## Arabidopsis thaliana Peptidyl-prolyl cis-trans isomerase FKBP20-2, chloroplastic (FKBP20-2) [Q0WRJ7]

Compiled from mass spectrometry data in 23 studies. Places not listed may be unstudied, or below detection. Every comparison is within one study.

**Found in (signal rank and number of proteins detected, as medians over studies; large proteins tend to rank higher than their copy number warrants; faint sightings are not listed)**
  leaf  no. 1400 of 3000 (5 studies, 710 to 2000)
  seedling  no. 1900 of 5100 (8 studies, middle half 1800 to 2300)
  rosette  no. 1900 of 4600 (2 studies, 1700 to 2100)
  whole plant  no. 2700 of 5400 (2 studies, 1100 to 4200)
  shoot  no. 2700 of 5200 (4 studies, 1400 to 3700)

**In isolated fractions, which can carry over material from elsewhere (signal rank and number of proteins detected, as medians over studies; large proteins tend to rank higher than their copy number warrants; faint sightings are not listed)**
  shoot, thylakoids  no. 310 of 2600 (1 study)

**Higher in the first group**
  24 h white light vs 0 h (etiolated) [whole seedlings of Arabidopsis thaliana Col-0 grown 3 days in the dark]: 2.8-fold (n=3)
  48 h white light vs 0 h (etiolated) [whole seedlings of Arabidopsis thaliana Col-0 grown 3 days in the dark]: 3.9-fold (n=3)
  72 h white light vs 0 h (etiolated) [whole seedlings of Arabidopsis thaliana Col-0 grown 3 days in the dark]: 5.2-fold (n=3)
  96 h white light vs 0 h (etiolated) [whole seedlings of Arabidopsis thaliana Col-0 grown 3 days in the dark]: 5.4-fold (n=3)

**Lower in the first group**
  imbibed (48 h) vs after-ripened seeds, monosomal fraction [seeds of Arabidopsis thaliana accession Cvi-0]: quantified only in Cvi AR mono (n=3)
  var1-1 mutant vs wild type, under cold stress at 12 °C [whole Arabidopsis thaliana plants]: quantified only in WT cold (n=3)
  proUBQ10::sfGFP-MfnG (OMY-producing) vs wild type [shoots of 14-day-old Arabidopsis thaliana seedlings grown on MS Gelzan plates]: 1.6-fold (n=3)
  nitrogen starvation vs control with nitrogen [Arabidopsis thaliana Col-0 plants]: 2.7-fold (n=4)
  nitrogen starvation vs control with nitrogen, in atg5 knockout [Arabidopsis thaliana plants]: 1.6-fold (n=4)